Tmbim1 Protein lifeguard 3, Mus musculus

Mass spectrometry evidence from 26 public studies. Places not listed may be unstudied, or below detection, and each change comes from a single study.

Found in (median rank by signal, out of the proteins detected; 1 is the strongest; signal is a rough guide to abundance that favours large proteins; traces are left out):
  superior mesenteric artery  no. 1200 of 2400 (1 study)
  cultured microglia  no. 2200 of 7000 (1 study)
  sciatic nerve  no. 2400 of 7000 (3 studies, 2200 to 4200)
  gonadal white adipocytes  no. 2500 of 7600 (1 study)
  thoracic aorta  no. 2600 of 7900 (1 study)
  cancer-associated fibroblasts  no. 3100 of 5500 (1 study)
  gastric epithelial cells  no. 2800 of 4400 (1 study)
  corpus callosum  no. 3100 of 4500 (1 study)
  NIH-3T3 cells  no. 3300 of 4900 (1 study)
  lung  no. 4400 of 8400 (3 studies, 2900 to 5900)
  hematopoietic progenitor cells  no. 4000 of 6600 (1 study)
  epididymal white adipose tissue  no. 4400 of 6700 (2 studies, 3900 to 4900)
  CD8+ T cells  no. 4700 of 7700 (1 study)
  fibroblasts  no. 4800 of 7900 (1 study)
  Hepa 1-6 cells  no. 4900 of 7800 (1 study)
  glomeruli  no. 5700 of 9700 (1 study)
  BV-2 cells  no. 5400 of 8100 (1 study)

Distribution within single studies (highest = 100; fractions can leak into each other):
  cultured microglia 100, BV-2 cells 6

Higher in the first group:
  smooth muscle Srf knockout vs Cre-negative control, in whole aorta of Srf-floxed mice treated with tamoxifen: 1.6-fold (n=6)
  CYLD-deficient vs wild-type, day 3 of reprogramming, in mouse embryonic fibroblasts and early iPSC colonies during reprogramming with Yamanaka factors: 1.7-fold (n=3)
  14-week-old vs 4-week-old females, in paw skin (dermis and epidermis) of C57BL/6J mice: 2.1-fold (n=4)

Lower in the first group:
  LPS (10 ng/ml, 24 h) vs untreated, in bone marrow-derived macrophages differentiated in vitro with M-CSF from C57BL/6J mice: 1.7-fold (n=4)
  Pkp2 conditional knockout vs control, in right ventricle of mice: 1.6-fold (n=5)
  spared nerve injury vs sham surgery, 14 days after, in sciatic nerve of 4-week-old male mice: 1.9-fold (n=6)
  smooth muscle-specific LRP1 knockout vs wild type, in superior mesenteric artery of 14-week-old mice: quantified only in wild type (n=4)

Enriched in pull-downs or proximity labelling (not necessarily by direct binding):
  hydroxylamine-treated vs no-hydroxylamine control, untreated cells, in acyl-biotin exchange pull-downs from immortalized mouse bone marrow-derived macrophages: quantified only in untreated HA+ (n=3)
  hydroxylamine-treated vs no-hydroxylamine control, LPS-stimulated cells, in acyl-biotin exchange pull-downs from immortalized mouse bone marrow-derived macrophages: quantified only in LPS HA+ (n=3)